Title: Pseudomonas putida DNA-binding response regulator GacA (gacA)

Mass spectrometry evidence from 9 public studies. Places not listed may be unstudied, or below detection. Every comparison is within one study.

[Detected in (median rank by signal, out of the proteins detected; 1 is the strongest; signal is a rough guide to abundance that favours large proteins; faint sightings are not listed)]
cultured cells	rank 1100 of 2000 (9 studies, middle half 890 to 1100)

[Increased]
isoprenol vs no isoprenol, in Pseudomonas putida KT2440 strain HGL0640 cultured in M9 glucose medium: 2.4x (n=3)
1 g/L isoprenol vs no isoprenol, in Pseudomonas putida KT2440 carrying an empty vector: quantified only in 1 g/L isoprenol (n=4)

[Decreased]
gacA deletion vs parent strain, in engineered Pseudomonas putida KT2440 strain 2162 cells: quantified only in parent 2162 (n=4)
isoprenol vs no isoprenol, in Pseudomonas putida KT2440 strain HGL0638 cultured in M9 glucose medium: quantified only in 0638 no isoprenol (n=3)
acetate vs glucose as carbon source, in Pseudomonas putida KT2440 wild-type strain cultures: 6.6x (n=3)
48 h vs 8 h in deepwell plates, in Pseudomonas putida KT2440 engineered strain 2595: 2.7x (n=3)
48 h vs 8 h in tubes, in Pseudomonas putida KT2440 engineered strain 2595: 2.3x (n=3)